Title: Alpha-mannosidase (aman-1) in Caenorhabditis elegans

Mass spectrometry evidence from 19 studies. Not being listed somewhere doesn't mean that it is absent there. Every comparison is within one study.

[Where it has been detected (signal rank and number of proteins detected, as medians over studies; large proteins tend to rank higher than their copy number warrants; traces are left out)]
- dauer larva — no. 1100 of 3100 (1 study)
- young adult — no. 1600 of 5200 (2 studies, 1100 to 2100)
- whole organism — no. 1900 of 4100 (6 studies, 1100 to 2600)
- embryo — no. 1300 of 1900 (1 study)
- adult worm — no. 1300 of 1900 (1 study)
- whole animal — no. 2200 of 5500 (2 studies, 1900 to 2600)
- intestine — no. 1400 of 2100 (1 study)
- whole body — no. 2300 of 5100 (3 studies, 1800 to 3000)

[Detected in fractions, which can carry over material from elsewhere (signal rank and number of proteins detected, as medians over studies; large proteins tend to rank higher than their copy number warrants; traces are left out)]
- whole animal, polysomes — no. 830 of 2900 (1 study)

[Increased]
- adult day 10 vs adult day 1 — single whole adult Caenorhabditis elegans worms — 2× (n=10)
- adult day 5 vs adult day 1 — single whole adult Caenorhabditis elegans worms — 1.8× (n=11)
- day 6 vs day 0, wild type — insoluble protein aggregates from Caenorhabditis elegans — 2.4× (n=3)
- day 5 vs day 1 of adulthood, wild type — whole adult C. elegans worms — 1.6× (n=4)
- day 15 vs day 1 of adulthood, wild type — whole adult C. elegans worms — 1.7× (n=4)
- daf-2(e1370) vs wild type, both at day 15 of adulthood — whole adult C. elegans worms — 1.7× (n=4)
- adult day 12 vs adult day 2, both control RNAi — whole adult Caenorhabditis elegans worms fed E. coli HT115 — 4.7× (n=5)

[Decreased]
- 5-Ph-IAA-AM (SNA-3 degron depletion) vs DMSO — embryo extracts of C. elegans expressing GFP-tagged SNA-2 and auxin-degron-tagged SNA-3 — 2.9× (n=2)
- L3 larvae (exiting dauer) vs dauer larvae — whole daf-2(e1370) mutant Caenorhabditis elegans larvae — 90× (n=3)
- ncl-1 RNAi vs control RNAi at adult day 12 — whole adult Caenorhabditis elegans worms fed E. coli HT115 — 1.5× (n=5)

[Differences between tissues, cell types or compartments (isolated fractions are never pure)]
- gonad vs intestine, tissue pooled from five worms — Caenorhabditis elegans — 2.3× lower (n=4)
- gonad vs intestine — Caenorhabditis elegans — 26× lower (n=3)